# Rattus norvegicus Mtx1 (Metaxin-1)

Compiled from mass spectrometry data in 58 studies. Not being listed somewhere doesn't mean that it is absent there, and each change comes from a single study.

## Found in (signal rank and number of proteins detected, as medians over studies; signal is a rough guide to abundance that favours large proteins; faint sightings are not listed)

spermatids  no. 640 of 4200 (1 study)
spermatocytes  no. 740 of 4300 (1 study)
kidney tubules  no. 890 of 5900 (1 study)
nucleus accumbens  no. 980 of 5900 (2 studies, 750 to 1200)
glomerulus  no. 1500 of 6200 (1 study)
heart  no. 1300 of 4400 (7 studies, 730 to 2600)
R28 cells  no. 1300 of 4200 (1 study)
heart left ventricle  no. 1200 of 3300 (4 studies, 990 to 1700)
medial prefrontal cortex  no. 1400 of 4500 (1 study)
kidney  no. 1800 of 7300 (3 studies, 1700 to 2200)
Sertoli cells  no. 1400 of 4400 (1 study)
cerebellum molecular layer  no. 1500 of 5100 (1 study)
oligodendrocyte precursor cells  no. 1300 of 3400 (1 study)
cerebellar white matter  no. 1700 of 4900 (1 study)
cortical neurons  no. 1700 of 4700 (1 study)
trigeminal ganglion  no. 1700 of 4800 (1 study)
cerebral cortex  no. 1600 of 3900 (1 study)
INS-1E cells  no. 2000 of 6300 (2 studies, 1700 to 2300)
NR8383 cells  no. 2000 of 6000 (1 study)
liver  no. 1700 of 3900 (6 studies, 1500 to 2300)
hippocampus  no. 1800 of 4400 (7 studies, 1300 to 2100)
testis  no. 1900 of 4400 (2 studies, 1700 to 2100)
RCS cells  no. 1700 of 3400 (1 study)
heart primordium  no. 2600 of 7200 (1 study)
primitive heart tube  no. 2600 of 7100 (1 study)
left ventricle  no. 2300 of 5400 (1 study)
INS-1 cells  no. 2200 of 5000 (1 study)
medial amygdala  no. 2200 of 4500 (1 study)
neocortex  no. 1800 of 3300 (1 study)
brain  no. 2500 of 5700 (2 studies, 1800 to 3100)
right ventricle  no. 2400 of 5300 (1 study)
cultured neuronal cells  no. 2700 of 6300 (1 study)
neurointermediate lobe of pituitary  no. 2900 of 7400 (2 studies, 2900 to 3000)
left atrium  no. 2600 of 5600 (1 study)
right atrium  no. 2700 of 5700 (1 study)
submandibular gland  no. 2500 of 4700 (1 study)
frontal cortex  no. 2800 of 5800 (2 studies, 2700 to 2800)
bone marrow mesenchymal stromal cells  no. 3100 of 7300 (1 study)
atrial cardiomyocytes  no. 2400 of 4400 (1 study)
PC12 cells  no. 2300 of 3600 (1 study)
astrocytes  no. 2300 of 3700 (1 study)
spinal cord  no. 3200 of 6700 (2 studies, 2900 to 3600)
cardiomyocytes  no. 3500 of 5500 (1 study)

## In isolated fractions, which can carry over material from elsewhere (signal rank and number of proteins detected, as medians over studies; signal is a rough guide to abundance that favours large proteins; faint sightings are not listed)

INS-1E cells, nucleus  no. 590 of 9300 (1 study)
L6 myoblasts, membranes  no. 1000 of 6200 (1 study)
INS-1E cells, membranes  no. 1900 of 9300 (1 study)

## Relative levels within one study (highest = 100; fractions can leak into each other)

testis 100, kidney 68, skeletal muscle 35, lung 25
fractions of INS-1E cells: nucleus 100, membranes 14, whole 12, cytoplasm 1

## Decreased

membrane-enriched fraction of rat L6 myoblast cell line differentiated into myotubes; 7-day myotubes vs undifferentiated myoblasts: 1.5× (n=3)

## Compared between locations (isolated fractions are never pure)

Rattus norvegicus INS-1E cells; cytoplasm vs total lysate: 17× lower (n=3)
Rattus norvegicus INS-1E cells; nucleus vs total lysate: 8.2× higher (n=3)
Rattus norvegicus; tubules vs glomeruli, after ex vivo perifusion: 2.6× higher (n=3)
Rattus norvegicus; lung vs kidney: 3× lower (n=4)
Rattus norvegicus; leg muscle vs kidney: 1.8× lower (n=4)
Rattus norvegicus; testis vs kidney: 1.5× higher (n=4)